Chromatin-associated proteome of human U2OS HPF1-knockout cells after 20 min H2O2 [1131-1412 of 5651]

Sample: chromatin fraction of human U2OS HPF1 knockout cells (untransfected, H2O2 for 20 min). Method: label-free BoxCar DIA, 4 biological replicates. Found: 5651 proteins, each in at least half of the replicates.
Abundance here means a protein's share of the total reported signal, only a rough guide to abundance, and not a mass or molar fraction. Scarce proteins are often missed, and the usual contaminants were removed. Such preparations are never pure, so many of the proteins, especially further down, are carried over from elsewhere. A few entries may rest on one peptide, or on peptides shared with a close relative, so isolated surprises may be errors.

VPS35L (VPS35 endosomal protein-sorting factor-like); 0.012%
FKBP10 (Peptidyl-prolyl cis-trans isomerase FKBP10); 0.012%
PLS1 (Plastin-1); 0.012%
RPL18A (Large ribosomal subunit protein eL20); 0.012%
NCKAP1 (Nck-associated protein 1); 0.012%
YTHDC1 (YTH domain-containing protein 1); 0.012%
SNRPE (Small nuclear ribonucleoprotein E); 0.012%
CDCA5 (Sororin); 0.012%
CSE1L (Exportin-2); 0.012%
ZNF384 (Zinc finger protein 384); 0.012%
WDR75 (WD repeat-containing protein 75); 0.012%
TPT1 (Translationally-controlled tumor protein); 0.012%
SRPRA (Signal recognition particle receptor subunit alpha); 0.012%
CLTB (Clathrin light chain B); 0.012%
INTS1 (Integrator complex subunit 1); 0.012%
SCAF11 (Protein SCAF11); 0.012%
INTS13 (Integrator complex subunit 13); 0.012%
PDGFRB/MAPK3/MAPK1 (Platelet-derived growth factor receptor beta); 0.012%
RPP30 (Ribonuclease P protein subunit p30); 0.012%
SEC24C (Protein transport protein Sec24C); 0.012%
ARF3/ARF1 (ADP-ribosylation factor 3); 0.012%
KRT18 (Keratin, type I cytoskeletal 18); 0.012%
ZNF22 (Zinc finger protein 22); 0.012%
CTSL (Procathepsin L); 0.012%
INCENP (Inner centromere protein); 0.012%
MLEC (Malectin); 0.012%
IBA57 (Iron-sulfur cluster assembly factor IBA57, mitochondrial); 0.011%
KDM1A (Lysine-specific histone demethylase 1A); 0.011%
MRPS25 (Small ribosomal subunit protein mS25); 0.011%
ZC3H13 (Zinc finger CCCH domain-containing protein 13); 0.011%
GRN (Progranulin); 0.011%
NIFK (MKI67 FHA domain-interacting nucleolar phosphoprotein); 0.011%
FAF2 (FAS-associated factor 2); 0.011%
OXCT1 (Succinyl-CoA:3-ketoacid coenzyme A transferase 1, mitochondrial); 0.011%
MCM6 (DNA replication licensing factor MCM6); 0.011%
ATP6V1B1/ATP6V1B2 (V-type proton ATPase subunit B, kidney isoform); 0.011%
RPL17 (Large ribosomal subunit protein uL22); 0.011%
USP36 (Ubiquitin carboxyl-terminal hydrolase 36); 0.011%
HINT2 (Adenosine 5'-monophosphoramidase HINT2); 0.011%
RPL24 (Large ribosomal subunit protein eL24); 0.011%
ACOT2 (Acyl-coenzyme A thioesterase 2, mitochondrial); 0.011%
RRP7A (Ribosomal RNA-processing protein 7 homolog A); 0.011%
RBFOX2 (RNA binding protein fox-1 homolog 2); 0.011%
OXSM (3-oxoacyl-[acyl-carrier-protein] synthase, mitochondrial); 0.011%
AMPD2 (AMP deaminase 2); 0.011%
EPRS1 (Bifunctional glutamate/proline--tRNA ligase); 0.011%
SMARCD3/SMARCD1 (SWI/SNF-related matrix-associated actin-dependent regulator of chromatin subfamily D member 3); 0.011%
UTP6 (U3 small nucleolar RNA-associated protein 6 homolog); 0.011%
JUNB (Transcription factor JunB); 0.011%
CCNK (Cyclin-K); 0.011%
SMARCD1 (SWI/SNF-related matrix-associated actin-dependent regulator of chromatin subfamily D member 1); 0.011%
GATAD2B (Transcriptional repressor p66-beta); 0.011%
SUMF2 (Inactive C-alpha-formylglycine-generating enzyme 2); 0.011%
SLC7A5 (Large neutral amino acids transporter small subunit 1); 0.011%
HMGA2 (High mobility group protein HMGI-C); 0.011%
SLC16A1 (Monocarboxylate transporter 1); 0.011%
RDH11 (Retinol dehydrogenase 11); 0.011%
CENPL (Centromere protein L); 0.011%
CUSTOS (Protein CUSTOS); 0.011%
LUZP1 (Leucine zipper protein 1); 0.011%
TFB1M (Dimethyladenosine transferase 1, mitochondrial); 0.011%
RPF2 (Ribosome production factor 2 homolog); 0.011%
NEU1 (Sialidase-1); 0.011%
NOL11 (Nucleolar protein 11); 0.011%
SPECC1L (Cytospin-A); 0.011%
HIBADH (3-hydroxyisobutyrate dehydrogenase, mitochondrial); 0.011%
OSBPL8 (Oxysterol-binding protein-related protein 8); 0.011%
ECH1 (Delta(3,5)-Delta(2,4)-dienoyl-CoA isomerase, mitochondrial); 0.011%
DDX56 (Probable ATP-dependent RNA helicase DDX56); 0.011%
KPNA6 (Importin subunit alpha-7); 0.011%
ACOX1 (Peroxisomal acyl-coenzyme A oxidase 1); 0.011%
C1orf174 (UPF0688 protein C1orf174); 0.011%
GTF3C1 (General transcription factor 3C polypeptide 1); 0.011%
TIMM8B (Mitochondrial import inner membrane translocase subunit Tim8 B); 0.011%
TOE1 (Target of EGR1 protein 1); 0.011%
ACSL3 (Fatty acid CoA ligase Acsl3); 0.011%
HSDL2 (Hydroxysteroid dehydrogenase-like protein 2); 0.011%
ARPC5 (Actin-related protein 2/3 complex subunit 5); 0.011%
XRCC1 (DNA repair protein XRCC1); 0.011%
ARID1A (AT-rich interactive domain-containing protein 1A); 0.011%
NOMO1 (BOS complex subunit NOMO1); 0.011%
MYL3 (Myosin light chain 3); 0.011%
HAS1 (Hyaluronan synthase 1); 0.011%, seen in 2 of 4
NDUFA13 (NADH dehydrogenase [ubiquinone] 1 alpha subcomplex subunit 13); 0.011%
HLA-C/HLA-B (HLA class I histocompatibility antigen, C alpha chain); 0.011%
DDX24 (ATP-dependent RNA helicase DDX24); 0.011%
FABP5 (Fatty acid-binding protein 5); 0.011%
FASN (Fatty acid synthase); 0.011%
VAT1 (Synaptic vesicle membrane protein VAT-1 homolog); 0.011%
THOC6 (THO complex subunit 6); 0.011%
MAP4 (Microtubule-associated protein 4); 0.011%
TMX3 (Protein disulfide-isomerase TMX3); 0.011%
KIF2C (Kinesin-like protein KIF2C); 0.011%
ESYT1 (Extended synaptotagmin-1); 0.011%
MGAT2 (Alpha-1,6-mannosyl-glycoprotein 2-beta-N-acetylglucosaminyltransferase); 0.011%
BCL7C (B-cell CLL/lymphoma 7 protein family member C); 0.011%
BMI1 (Polycomb complex protein BMI-1); 0.011%
GLG1 (Golgi apparatus protein 1); 0.011%
POP1 (Ribonucleases P/MRP protein subunit POP1); 0.011%
NUP37 (Nucleoporin Nup37); 0.011%
STT3B (Dolichyl-diphosphooligosaccharide--protein glycosyltransferase subunit STT3B); 0.011%
ATP2A2 (Sarcoplasmic/endoplasmic reticulum calcium ATPase 2); 0.011%
EMC7 (Endoplasmic reticulum membrane protein complex subunit 7); 0.011%
PNKP (Bifunctional polynucleotide phosphatase/kinase); 0.011%
NSF (Vesicle-fusing ATPase); 0.011%
UBE2D3 (Ubiquitin-conjugating enzyme E2 D3); 0.011%
NOVA1/NOVA2 (RNA-binding protein Nova-1); 0.011%
ZNF280C (Zinc finger protein 280C); 0.011%
CD9 (CD9 antigen); 0.011%
COPA (Coatomer subunit alpha); 0.011%
LONP1 (Lon protease homolog, mitochondrial); 0.011%
SEC23A/SEC23B (Protein transport protein Sec23A); 0.011%
RFC5 (Replication factor C subunit 5); 0.011%
C2orf49 (Ashwin); 0.011%
PPAN (Suppressor of SWI4 1 homolog); 0.011%
NUP160 (Nuclear pore complex protein Nup160); 0.011%
PSMD9 (26S proteasome non-ATPase regulatory subunit 9); 0.011%
CENPX (Centromere protein X); 0.011%
SPCS3 (Signal peptidase complex subunit 3); 0.011%
MRPS6 (Small ribosomal subunit protein bS6m); 0.011%
AHCTF1 (Protein ELYS); 0.011%
PCNP (PEST proteolytic signal-containing nuclear protein); 0.011%
STAG2 (Cohesin subunit SA-2); 0.011%
PROCR (Endothelial protein C receptor); 0.011%
ZMYND11 (Zinc finger MYND domain-containing protein 11); 0.011%
UQCRC2 (Cytochrome b-c1 complex subunit 2, mitochondrial); 0.011%
SFN/YWHAG/YWHAZ/… (14-3-3 protein sigma); 0.01%
THYN1 (Thymocyte nuclear protein 1); 0.01%
SUZ12 (Polycomb protein SUZ12); 0.01%
LAS1L (Ribosomal biogenesis protein LAS1L); 0.01%
RDX (Radixin); 0.01%
HDLBP (Vigilin); 0.01%
NDUFAF2 (NADH dehydrogenase [ubiquinone] 1 alpha subcomplex assembly factor 2); 0.01%
CDCA2 (Cell division cycle-associated protein 2); 0.01%
NCAPH (Condensin complex subunit 2); 0.01%
AXL (Tyrosine-protein kinase receptor UFO); 0.01%
NUP85 (Nuclear pore complex protein Nup85); 0.01%
SUCLG2 (Succinate--CoA ligase [GDP-forming] subunit beta, mitochondrial); 0.01%
FAHD1 (Oxaloacetate tautomerase FAHD1, mitochondrial); 0.01%
NUP88 (Nuclear pore complex protein Nup88); 0.01%
DNAJA1 (DnaJ homolog subfamily A member 1); 0.01%
OGDH (2-oxoglutarate dehydrogenase complex component E1); 0.01%
RPL36 (Large ribosomal subunit protein eL36); 0.01%
PITRM1 (Presequence protease, mitochondrial); 0.01%
NDUFV1 (NADH dehydrogenase [ubiquinone] flavoprotein 1, mitochondrial); 0.01%
CD59 (CD59 glycoprotein); 0.01%
SRP54 (Signal recognition particle subunit SRP54); 0.01%
LRPAP1 (Alpha-2-macroglobulin receptor-associated protein); 0.01%
POLDIP2 (Polymerase delta-interacting protein 2); 0.01%
MRPL11 (Large ribosomal subunit protein uL11m); 0.01%
SFXN1 (Sideroflexin-1); 0.01%
RFC3 (Replication factor C subunit 3); 0.01%
EIF3A (Eukaryotic translation initiation factor 3 subunit A); 0.01%
TPM4 (Tropomyosin alpha-4 chain); 0.01%
EZH2/EZH1 (Histone-lysine N-methyltransferase EZH2); 0.01%
SNX27 (Sorting nexin-27); 0.01%
RECQL (ATP-dependent DNA helicase Q1); 0.01%
PRAF2 (PRA1 family protein 2); 0.01%
ATL3 (Atlastin-3); 0.01%
PEX1 (Peroxisomal ATPase PEX1); 0.01%, seen in 3 of 4
TMEM214 (Transmembrane protein 214); 0.01%
MMP14 (Matrix metalloproteinase-14); 0.01%
GRB2 (Growth factor receptor-bound protein 2); 0.01%
P4HA2 (Prolyl 4-hydroxylase subunit alpha-2); 0.01%
POLR1A (DNA-directed RNA polymerase I subunit RPA1); 0.01%
CPA4 (Carboxypeptidase A4); 0.01%
DNAJC8 (DnaJ homolog subfamily C member 8); 0.01%
MMUT (Methylmalonyl-CoA mutase, mitochondrial); 0.01%
BAZ2A (Bromodomain adjacent to zinc finger domain protein 2A); 0.01%
UTP25 (U3 small nucleolar RNA-associated protein 25 homolog); 0.01%
PHC2 (Polyhomeotic-like protein 2); 0.01%
NXT1 (NTF2-related export protein 1); 0.0099%
SEPTIN10 (Septin-10); 0.0099%
PLOD2 (Procollagen-lysine,2-oxoglutarate 5-dioxygenase 2); 0.0099%
FSCN1 (Fascin); 0.0099%
WDR89 (WD repeat-containing protein 89); 0.0099%
YARS2 (Tyrosine--tRNA ligase, mitochondrial); 0.0099%
EMC1 (ER membrane protein complex subunit 1); 0.0099%
MRPL49 (Large ribosomal subunit protein mL49); 0.0099%
DNAJC3 (DnaJ homolog subfamily C member 3); 0.0098%
UTRN (Utrophin); 0.0098%
YES1/LYN/SRC (Tyrosine-protein kinase Yes); 0.0098%
DPM3 (Dolichol-phosphate mannosyltransferase subunit 3); 0.0098%
DDX51 (ATP-dependent RNA helicase DDX51); 0.0098%
PPIG (Peptidyl-prolyl cis-trans isomerase G); 0.0098%
EPB41L3 (Band 4.1-like protein 3); 0.0098%
TUBB4B (Tubulin beta-4B chain); 0.0098%
RRAS/RRAS2 (Ras-related protein R-Ras); 0.0098%
DHCR24 (Delta(24)-sterol reductase); 0.0098%
MTDH (Protein LYRIC); 0.0097%
RPL15 (Large ribosomal subunit protein eL15); 0.0097%
ZNF706 (Zinc finger protein 706); 0.0097%
CDC73 (Parafibromin); 0.0097%
IMPDH2 (Inosine-5'-monophosphate dehydrogenase 2); 0.0097%
TEX10 (Testis-expressed protein 10); 0.0097%
MAP4K4/MINK1/TNIK (Mitogen-activated protein kinase kinase kinase kinase 4); 0.0097%
PLEKHA5 (Pleckstrin homology domain-containing family A member 5); 0.0097%
MAGT1 (Dolichyl-diphosphooligosaccharide--protein glycosyltransferase subunit MAGT1); 0.0097%
GIPC1 (PDZ domain-containing protein GIPC1); 0.0096%
GPD2 (Glycerol-3-phosphate dehydrogenase, mitochondrial); 0.0096%
MRPL17 (Large ribosomal subunit protein bL17m); 0.0096%
EIF5B (Eukaryotic translation initiation factor 5B); 0.0096%
MORF4L1 (Mortality factor 4-like protein 1); 0.0096%
EIF4B (Eukaryotic translation initiation factor 4B); 0.0096%
HSPB1 (Heat shock protein beta-1); 0.0096%
HDGFL2 (Hepatoma-derived growth factor-related protein 2); 0.0096%
ALDH9A1 (4-trimethylaminobutyraldehyde dehydrogenase); 0.0096%
RPL28 (Large ribosomal subunit protein eL28); 0.0096%
NOP53 (Ribosome biogenesis protein NOP53); 0.0096%
SRPK2/SRPK1 (SRSF protein kinase 2); 0.0096%
AAAS (Aladin); 0.0095%
UFM1 (Ubiquitin-fold modifier 1); 0.0095%
MAD2L2 (Mitotic spindle assembly checkpoint protein MAD2B); 0.0095%
CAPRIN1 (Caprin-1); 0.0095%
CDK2 (Cyclin-dependent kinase 2); 0.0095%
RBMX2 (RNA-binding motif protein, X-linked 2); 0.0095%
DDX60 (Probable ATP-dependent RNA helicase DDX60); 0.0095%
PHF1 (PHD finger protein 1); 0.0095%
IARS1 (Isoleucine--tRNA ligase, cytoplasmic); 0.0095%
MAGEB2 (Melanoma-associated antigen B2); 0.0095%
PABPC4 (Polyadenylate-binding protein 4); 0.0095%
PRKAR2A (cAMP-dependent protein kinase type II-alpha regulatory subunit); 0.0095%
POLR1C (DNA-directed RNA polymerases I and III subunit RPAC1); 0.0095%
RBM12B (RNA-binding protein 12B); 0.0095%
CGN (Cingulin); 0.0095%
NPC2 (NPC intracellular cholesterol transporter 2); 0.0095%
WIZ (Protein Wiz); 0.0094%
SNIP1 (Smad nuclear-interacting protein 1); 0.0094%
CTSC (Dipeptidyl peptidase 1); 0.0094%
ATP6V0D1 (V-type proton ATPase subunit d 1); 0.0094%
KPNA4 (Importin subunit alpha-3); 0.0094%
MRPL14 (Large ribosomal subunit protein uL14m); 0.0094%
PHF2 (Lysine-specific demethylase PHF2); 0.0094%
TNPO2/TNPO1 (Transportin-2); 0.0094%
RPL19 (Large ribosomal subunit protein eL19); 0.0094%
RBBP7 (Histone-binding protein RBBP7); 0.0094%
CLPB (Mitochondrial disaggregase); 0.0094%
ILK (Scaffold protein ILK); 0.0093%
MPHOSPH6 (M-phase phosphoprotein 6); 0.0093%
MARS2 (Methionine--tRNA ligase, mitochondrial); 0.0093%
EIF3B (Eukaryotic translation initiation factor 3 subunit B); 0.0093%
URB2 (Unhealthy ribosome biogenesis protein 2 homolog); 0.0093%
SUGP1 (SURP and G-patch domain-containing protein 1); 0.0093%
MPRIP (Myosin phosphatase Rho-interacting protein); 0.0093%
MTHFD1/MTHFD1L (C-1-tetrahydrofolate synthase, cytoplasmic); 0.0092%
KRI1 (Protein KRI1 homolog); 0.0092%
ANP32B (Acidic leucine-rich nuclear phosphoprotein 32 family member B); 0.0092%
RPA3 (Replication protein A 14 kDa subunit); 0.0092%
GNL3 (Guanine nucleotide-binding protein-like 3); 0.0092%
TERF2IP (Telomeric repeat-binding factor 2-interacting protein 1); 0.0092%
UFD1 (Ubiquitin recognition factor in ER-associated degradation protein 1); 0.0092%
MYO3B (Myosin-IIIb); 0.0092%
GFM1 (Elongation factor G, mitochondrial); 0.0092%
ACAD9 (Complex I assembly factor ACAD9, mitochondrial); 0.0092%
MRPS5 (Small ribosomal subunit protein uS5m); 0.0092%
NUP205 (Nuclear pore complex protein Nup205); 0.0092%
ARF5 (ADP-ribosylation factor 5); 0.0092%
RAB5C (Ras-related protein Rab-5C); 0.0091%
GTF2H3 (General transcription factor IIH subunit 3); 0.0091%
ZMPSTE24 (CAAX prenyl protease 1 homolog); 0.0091%
POFUT1 (GDP-fucose protein O-fucosyltransferase 1); 0.0091%
EPN1 (Epsin-1); 0.0091%
RPRD1A (Regulation of nuclear pre-mRNA domain-containing protein 1A); 0.0091%
SSB (Lupus La protein); 0.0091%
THOC7 (THO complex subunit 7); 0.0091%
SUCLA2 (Succinate--CoA ligase [ADP-forming] subunit beta, mitochondrial); 0.0091%
UTP20 (Small subunit processome component 20 homolog); 0.0091%
IGF2R (Cation-independent mannose-6-phosphate receptor); 0.0091%
UQCRH (Cytochrome b-c1 complex subunit 6, mitochondrial); 0.0091%
INTS10 (Integrator complex subunit 10); 0.0091%
DDB2 (DNA damage-binding protein 2); 0.009%
MRPL43 (Large ribosomal subunit protein mL43); 0.009%
AQR (RNA helicase aquarius); 0.009%
DHX8 (ATP-dependent RNA helicase DHX8); 0.009%
USF2 (Upstream stimulatory factor 2); 0.009%
RIF1 (Telomere-associated protein RIF1); 0.009%
ZNF346 (Zinc finger protein 346); 0.009%
IQGAP2 (Ras GTPase-activating-like protein IQGAP2); 0.0089%
HEXA (Beta-hexosaminidase subunit alpha); 0.0089%
LACTB (Serine beta-lactamase-like protein LACTB, mitochondrial); 0.0089%
HSD17B12 (Very-long-chain 3-oxoacyl-CoA reductase); 0.0089%
PRDM2 (PR domain zinc finger protein 2); 0.0089%